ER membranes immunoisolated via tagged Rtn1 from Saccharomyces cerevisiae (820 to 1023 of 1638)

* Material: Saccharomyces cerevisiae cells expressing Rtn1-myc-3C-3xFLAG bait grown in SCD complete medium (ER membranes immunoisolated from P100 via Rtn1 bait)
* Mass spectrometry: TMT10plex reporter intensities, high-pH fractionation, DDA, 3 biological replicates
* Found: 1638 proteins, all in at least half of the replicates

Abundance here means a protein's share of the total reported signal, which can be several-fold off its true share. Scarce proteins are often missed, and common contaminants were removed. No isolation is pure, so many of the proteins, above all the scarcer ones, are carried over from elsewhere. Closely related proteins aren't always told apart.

Mitochondrial nicotinamide adenine dinucleotide transporter 2 (YEA6): 0.018%, usual location: mitochondrion; Verprolin (VRP1): 0.018%, usual location: cytoplasm and cytoskeleton; Inhibitory regulator protein IRA1 (IRA1): 0.018%, usual location: cytoplasm; RHO GTPase-activating protein RGD1 (RGD1): 0.018%, usual location: cytoplasm; Major facilitator superfamily domain-containing protein YCR023C (YCR023C): 0.017%, usual location: membrane; rRNA biogenesis protein RRP36 (RRP36): 0.017%, usual location: nucleus and nucleolus; Zinc-regulated transporter 3 (ZRT3): 0.017%, usual location: vacuole; Paxillin-like protein 1 (PXL1): 0.017%; Uncharacterized protein YMR160W (YMR160W): 0.017%; Serine/threonine-protein kinase RIO1 (RIO1): 0.017%, usual location: cytoplasm; Serine/threonine-protein kinase STE20 (STE20): 0.017%, usual location: cytoplasm and nucleus; Protein SCO2, mitochondrial (SCO2): 0.017%, usual location: mitochondrion; Signal recognition particle subunit SRP68 (SRP68): 0.017%, usual location: cytoplasm and nucleus; U3 small nucleolar RNA-associated protein 16 (BUD21): 0.017%, usual location: nucleus and nucleolus; rRNA-processing protein FCF2 (FCF2): 0.017%, usual location: nucleus and nucleolus; Sorting assembly machinery 37 kDa subunit (SAM37): 0.017%, usual location: mitochondrion; FAS1 domain-containing protein YLR001C (YLR001C): 0.017%, usual location: vacuole; Vacuole morphology and inheritance protein 14 (VAC14): 0.017%, usual location: vacuole; Mitochondrial inner membrane i-AAA protease supercomplex subunit MGR1 (MGR1): 0.017%, usual location: mitochondrion; Protein transport protein SFT2 (SFT2): 0.017%, usual location: Golgi.
Putative protease AXL1 (AXL1): 0.017%, usual location: bud neck; Kynurenine 3-monooxygenase (BNA4): 0.017%, usual location: mitochondrion; Arginine permease CAN1 (CAN1): 0.017%, usual location: cell membrane and endosome membrane; NPC intracellular sterol transporter 1-related protein 1 (NCR1): 0.017%, usual location: vacuole; Translation initiation factor eIF2B subunit delta (GCD2): 0.017%, usual location: cytoplasm and cytosol; Replication factor C subunit 1 (RFC1): 0.017%, usual location: nucleus; ERAD-associated E3 ubiquitin-protein ligase ASI1 (ASI1): 0.017%, usual location: nucleus; Protein ORM2 (ORM2): 0.017%, usual location: endoplasmic reticulum; Protein DOP1 (DOP1): 0.017%, usual location: Golgi; AP-1 complex subunit beta-1 (APL2): 0.017%, usual location: cell membrane and membrane; Beta-glucan synthesis-associated protein SKN1 (SKN1): 0.017%, usual location: membrane; Glycerol uptake/efflux facilitator protein (FPS1): 0.016%, usual location: membrane; 60S ribosomal subunit assembly/export protein LOC1 (LOC1): 0.016%, usual location: nucleus and nucleolus; Rotenone-insensitive NADH-ubiquinone oxidoreductase, mitochondrial (NDI1): 0.016%, usual location: mitochondrion; [PIN+] prion protein RNQ1 (RNQ1): 0.016%, usual location: cytoplasm and nucleus; Cell division control protein 1 (CDC1): 0.016%, usual location: membrane; High-affinity potassium transport protein (TRK1): 0.016%, usual location: membrane; Synaptobrevin homolog 2 (SNC2): 0.016%, usual location: endomembrane system; Tafazzin (TAZ1): 0.016%, usual location: mitochondrion; Mitochondrial import inner membrane translocase subunit TIM17 (TIM17): 0.016%, usual location: mitochondrion.
Riboflavin kinase (FMN1): 0.016%, usual location: microsome and mitochondrion; U3 small nucleolar RNA-associated protein 8 (UTP8): 0.016%, usual location: nucleus and nucleolus; Serine/threonine-protein kinase BCK1/SLK1/SSP31 (BCK1): 0.016%, usual location: cytoplasm; Uncharacterized mitochondrial membrane protein FMP10 (FMP10): 0.016%, usual location: mitochondrion; UBX domain-containing protein 3 (UBX3): 0.016%, usual location: cytoplasm; Vacuole transporter chaperone complex subunit 5 (VTC5): 0.016%, usual location: vacuole; Dynamin-like GTPase MGM1, mitochondrial (MGM1): 0.016%, usual location: mitochondrion; Chromosomal passenger complex protein BIR1 (BIR1): 0.016%; Ribosome assembly factor MRT4 (MRT4): 0.016%, usual location: nucleus and nucleolus; Inactive metallocarboxypeptidase ECM14 (ECM14): 0.016%, usual location: vacuole and secreted; GTP-binding protein YPT11 (YPT11): 0.016%, usual location: endoplasmic reticulum and bud tip; Ribosomal RNA-processing protein 17 (RRP17): 0.016%, usual location: nucleus and nucleolus; Cytochrome c oxidase subunit 13, mitochondrial (COX13): 0.016%, usual location: mitochondrion; Inner membrane mitoribosome receptor MBA1, mitochondrial (MBA1): 0.016%, usual location: mitochondrion; Nucleoporin ASM4 (ASM4): 0.016%, usual location: nucleus and nuclear pore complex; Vacuolar cation-chloride cotransporter 1 (VHC1): 0.016%, usual location: vacuole; eIF-2-alpha kinase GCN2 (GCN2): 0.015%, usual location: cytoplasm; Seipin (SEI1): 0.015%, usual location: endoplasmic reticulum; Transcription factor STP1 (STP1): 0.015%, usual location: cell membrane and nucleus; Alpha-soluble NSF attachment protein (SEC17): 0.015%, usual location: membrane.
Vitamin H transporter (VHT1): 0.015%, usual location: cell membrane; Myosin-4 (MYO4): 0.015%, usual location: bud; V-type proton ATPase subunit F (VMA7): 0.015%, usual location: vacuole; CDP-diacylglycerol--serine O-phosphatidyltransferase (CHO1): 0.015%, usual location: microsome membrane and endoplasmic reticulum; Monopolar spindle protein 2 (MPS2): 0.015%, usual location: nucleus and cytoplasm; Nuclear rim protein 1 (NUR1): 0.015%, usual location: nucleus; Transcription elongation factor 1 (ELF1): 0.015%, usual location: nucleus; Ribosome quality control complex subunit 1 (RQC1): 0.015%, usual location: cytoplasm; Growth regulation protein (WHI2): 0.015%; Uncharacterized oxidoreductase TDA5 (TDA5): 0.015%, usual location: mitochondrion; Mitochondrial Rho GTPase 1 (GEM1): 0.015%, usual location: mitochondrion; Serine/threonine-protein kinase PSK1 (PSK1): 0.015%, usual location: cytoplasm; rRNA-processing protein FYV7 (FYV7): 0.015%, usual location: nucleus and nucleolus; Putative serine/threonine-protein kinase YPL150W (YPL150W): 0.015%; Cytochrome c oxidase subunit 5B, mitochondrial (COX5B): 0.015%, usual location: mitochondrion; Peroxisomal membrane protein PEX13 (PEX13): 0.015%, usual location: peroxisome; Regulator of the glycerol channel 1 (RGC1): 0.015%, usual location: cytoplasm; Ubiquinone biosynthesis monooxygenase COQ6, mitochondrial (COQ6): 0.015%, usual location: mitochondrion; Structural maintenance of chromosomes protein 2 (SMC2): 0.015%, usual location: nucleus and cytoplasm; Putative methyltransferase YMR310C (YMR310C): 0.015%, usual location: nucleus.
Protein SCM3 (SCM3): 0.015%, usual location: nucleus; Guanine nucleotide-binding protein alpha-2 subunit (GPA2): 0.015%, usual location: cell membrane; Serine/threonine-protein kinase TOR1 (TOR1): 0.015%, usual location: cell membrane and vacuole; Zinc-regulated transporter 1 (ZRT1): 0.015%, usual location: membrane; Ribosome biogenesis protein RLP24 (RLP24): 0.015%, usual location: cytoplasm and nucleus; Serine/threonine-protein kinase PKH3 (PKH3): 0.015%; Calcium permeable stress-gated cation channel 1 (CSC1): 0.015%, usual location: membrane; tRNA-splicing endonuclease subunit SEN54 (SEN54): 0.015%, usual location: nucleus and endomembrane system; Protein SKG6 (SKG6): 0.015%, usual location: membrane; Inhibitory regulator protein IRA2 (IRA2): 0.015%, usual location: cytoplasm; Target of rapamycin complex 2 subunit TSC11 (TSC11): 0.015%, usual location: cell membrane and vacuole; Uncharacterized transporter YHL008C (YHL008C): 0.015%, usual location: membrane; Uncharacterized protein YGL108C (YGL108C): 0.015%, usual location: cytoplasm and cytosol; Protein-S-isoprenylcysteine O-methyltransferase (STE14): 0.015%, usual location: endoplasmic reticulum; Mediator of RNA polymerase II transcription subunit 14 (RGR1): 0.015%, usual location: nucleus; Mitochondrial inner membrane m-AAA protease component YTA10 (AFG3): 0.014%, usual location: mitochondrion; Protein transport protein SEC1 (SEC1): 0.014%; Uncharacterized transporter YBR287W (YBR287W): 0.014%, usual location: membrane; Uncharacterized protein YHR078W (YHR078W): 0.014%, usual location: membrane; Cohesin subunit SCC3 (IRR1): 0.014%, usual location: nucleus and chromosome.
Inner nuclear membrane protein SRC1 (SRC1): 0.014%, usual location: nucleus; Cytochrome B pre-mRNA-processing protein 6 (CBP6): 0.014%, usual location: mitochondrion; Ubiquitin fusion degradation protein 1 (UFD1): 0.014%; Uncharacterized transporter YJL193W (YJL193W): 0.014%, usual location: membrane; Phosphatase PSR1 (PSR1): 0.014%, usual location: cell membrane; Exocyst complex component SEC10 (SEC10): 0.014%; GDP-mannose transporter 1 (VRG4): 0.014%, usual location: Golgi and cytoplasmic vesicle membrane; Mitochondrial import inner membrane translocase subunit TIM21 (TIM21): 0.014%, usual location: mitochondrion; AP-3 complex subunit mu (APM3): 0.014%, usual location: Golgi and cytoplasmic vesicle membrane; Transcription factor PDR1 (PDR1): 0.014%, usual location: nucleus; Protein HOL1 (HOL1): 0.014%, usual location: membrane; Mitochondrial glycine transporter YMC1 (YMC1): 0.014%, usual location: mitochondrion; Uncharacterized protein TRE1 (TRE1): 0.014%, usual location: cell membrane; Quinidine resistance protein 3 (QDR3): 0.014%, usual location: cell membrane; 4-hydroxybenzoate polyprenyltransferase, mitochondrial (COQ2): 0.014%, usual location: mitochondrion; Peroxisomal membrane protein PEX25 (PEX25): 0.013%, usual location: peroxisome; Putative endoplasmic reticulum mannosidase MNL2 (MNL2): 0.013%, usual location: endoplasmic reticulum; Cytochrome b-c1 complex subunit Rieske, mitochondrial (RIP1): 0.013%, usual location: mitochondrion; Polyamine transporter 4 (TPO4): 0.013%, usual location: cell membrane; Flavin adenine dinucleotide synthase (FAD1): 0.013%, usual location: cytoplasm.
Tricarboxylate transport protein (CTP1): 0.013%, usual location: mitochondrion; Probable ATP-dependent RNA helicase DHR2 (DHR2): 0.013%, usual location: nucleus and nucleolus; Mitofusin FZO1 (FZO1): 0.013%, usual location: mitochondrion; Non-classical export protein 2 (NCE102): 0.013%, usual location: cell membrane; Assembly factor CBP4 (CBP4): 0.013%, usual location: mitochondrion; Polyamine transporter TPO5 (TPO5): 0.013%, usual location: Golgi; Ribosome biogenesis ATPase RIX7 (RIX7): 0.013%, usual location: nucleus and nucleolus; Pheromone alpha factor receptor (STE2): 0.013%, usual location: cell membrane; Trafficking protein particle complex subunit 31 (TRS31): 0.013%, usual location: Golgi and endoplasmic reticulum; High osmolarity signaling protein SHO1 (SHO1): 0.013%, usual location: cell membrane and bud; General amino acid permease AGP2 (AGP2): 0.013%, usual location: membrane; Vacuolar protein sorting-associated protein 16 (VPS16): 0.013%, usual location: cytoplasm and vacuole; Bud site selection protein 9 (BUD9): 0.013%, usual location: cell membrane and bud neck; Ribosome biogenesis protein SSF1 (SSF1): 0.013%, usual location: nucleus and nucleolus; Protein SST2 (SST2): 0.013%; Protein transport protein SFT1 (SFT1): 0.013%, usual location: Golgi; CUE domain-containing protein CUE4 (CUE4): 0.013%, usual location: cytoplasm and endoplasmic reticulum; Rho-type GTPase-activating protein 2 (RGA2): 0.013%; Kexin (KEX2): 0.013%, usual location: Golgi; Conserved oligomeric Golgi complex subunit 3 (COG3): 0.013%, usual location: Golgi.
Uncharacterized transporter YNL095C (YNL095C): 0.013%, usual location: membrane; UDP-N-acetylglucosamine transferase subunit ALG13 (ALG13): 0.013%, usual location: endoplasmic reticulum; Protein IFH1 (IFH1): 0.013%, usual location: nucleus; Trafficking protein particle complex III-specific subunit 85 (TRS85): 0.013%, usual location: preautophagosomal structure; Ribosome biogenesis protein SSF2 (SSF2): 0.013%, usual location: nucleus and nucleolus; Altered inheritance of mitochondria protein 46, mitochondrial (AIM46): 0.013%, usual location: mitochondrion; Periplasmic acid trehalase ATH1 (ATH1): 0.013%, usual location: membrane and vacuole; Protein PNS1 (PNS1): 0.013%, usual location: cell membrane; Serine/threonine-protein kinase TOR2 (TOR2): 0.013%, usual location: cell membrane and vacuole; Mannosyltransferase regulator 4 (MNN4): 0.013%, usual location: Golgi; Uncharacterized membrane protein YMR155W (YMR155W): 0.012%, usual location: membrane; GPI mannosyltransferase 4 (SMP3): 0.012%, usual location: endoplasmic reticulum; G protein-coupled receptor GPR1 (GPR1): 0.012%, usual location: cell membrane; AP-2 complex subunit beta (APL1): 0.012%, usual location: cell membrane and membrane; Sphingoid long chain base kinase 5 (LCB5): 0.012%, usual location: Golgi; ATP synthase subunit J, mitochondrial (ATP18): 0.012%, usual location: mitochondrion; Nicotinamide/nicotinic acid mononucleotide adenylyltransferase 1 (NMA1): 0.012%, usual location: cytoplasm and nucleus; Probable oxidoreductase ENV9 (ENV9): 0.012%, usual location: lipid droplet and membrane; Phosphatidylinositol N-acetylglucosaminyltransferase GPI2 subunit (GPI2): 0.012%, usual location: membrane; Oxaloacetate tautomerase FMP41, mitochondrial (FMP41): 0.012%, usual location: mitochondrion.
Vacuolar protein sorting-associated protein 54 (VPS54): 0.012%, usual location: Golgi and endosome membrane; Uncharacterized mitochondrial outer membrane protein YPR098C (YPR098C): 0.012%, usual location: mitochondrion; Coenzyme A biosynthesis protein 3 (CAB3): 0.012%, usual location: cytoplasm; Uncharacterized protein YMR295C (YMR295C): 0.012%; MICOS complex subunit MIC27 (MIC27): 0.012%, usual location: mitochondrion; Respiratory supercomplex factor 1, mitochondrial (RCF1): 0.012%, usual location: mitochondrion; Uncharacterized hydrolase YOR131C (YOR131C): 0.012%, usual location: cytoplasm and nucleus; Sterol esterase TGL1 (TGL1): 0.012%, usual location: lipid droplet and membrane; Suppressor of lethality of KEX2 GAS1 double null mutant protein 1 (SKG1): 0.012%, usual location: cell membrane and bud membrane; RQC trigger complex helicase SLH1 (SLH1): 0.012%, usual location: cytoplasm and cytosol; Protein PUN1 (PUN1): 0.012%, usual location: cell membrane; Mitochondrial import receptor subunit TOM5 (TOM5): 0.012%, usual location: mitochondrion; Topoisomerase I damage affected protein 2 (TDA2): 0.012%, usual location: cytoplasm and cell projection; Uncharacterized protein YGR237C (YGR237C): 0.012%; Cytochrome c oxidase assembly protein COX20, mitochondrial (COX20): 0.012%, usual location: mitochondrion; Regulatory protein ADR1 (ADR1): 0.012%, usual location: nucleus; Protein STU1 (STU1): 0.012%, usual location: nucleus and cytoplasm; ABC1 family protein MCP2 (MCP2): 0.012%, usual location: mitochondrion; Phosphatidylglycerol phospholipase C (PGC1): 0.012%, usual location: mitochondrion and lipid droplet; Nucleoside transporter FUN26 (FUN26): 0.012%, usual location: membrane.
Transcription regulatory protein SNF2 (SNF2): 0.012%, usual location: nucleus; Ribosome biogenesis protein UTP30 (UTP30): 0.012%, usual location: nucleus and nucleolus; Spindle pole component BBP1 (BBP1): 0.012%, usual location: cytoplasm and cytoskeleton; Protein MUK1 (MUK1): 0.012%, usual location: cytoplasm; Phosphopantothenate--cysteine ligase CAB2 (CAB2): 0.012%, usual location: cytoplasm and nucleus; Lipid droplet phospholipase 1 (LPL1): 0.012%, usual location: lipid droplet and membrane; Cytochrome c1, heme protein, mitochondrial (CYT1): 0.012%, usual location: mitochondrion; Trafficking protein particle complex subunit BET3 (BET3): 0.011%, usual location: Golgi and endoplasmic reticulum; Putative mitochondrial cysteine synthase (MCY1): 0.011%, usual location: mitochondrion; Protein SDA1 (SDA1): 0.011%, usual location: nucleus and nucleolus; Peroxisomal biogenesis factor 3 (PEX3): 0.011%, usual location: peroxisome; Phosphatidylinositol 4-phosphate 5-kinase MSS4 (MSS4): 0.011%, usual location: cell membrane; Vacuolar zinc transporter COT1 (COT1): 0.011%, usual location: vacuole; ATP synthase subunit f, mitochondrial (ATP17): 0.011%, usual location: mitochondrion; U3 small nucleolar RNA-associated protein 9 (UTP9): 0.011%, usual location: nucleus and nucleolus; Uncharacterized protein YKL063C (YKL063C): 0.011%; NAD-dependent histone deacetylase SIR2 (SIR2): 0.011%, usual location: nucleus and nucleolus; Probable circularly permuted 1,3-beta-glucanase YJL171C (TOH1): 0.011%, usual location: cell membrane; Nuclear control of ATPase protein 2 (NCA2): 0.011%, usual location: mitochondrion; Regulatory protein SIR3 (SIR3): 0.011%, usual location: nucleus.
GPI mannosyltransferase 1 (GPI14): 0.011%, usual location: endoplasmic reticulum; Protein PEA2 (PEA2): 0.011%; Uncharacterized protein YBR225W (YBR225W): 0.011%; Protein CSF1 (CSF1): 0.011%, usual location: cell membrane and endoplasmic reticulum.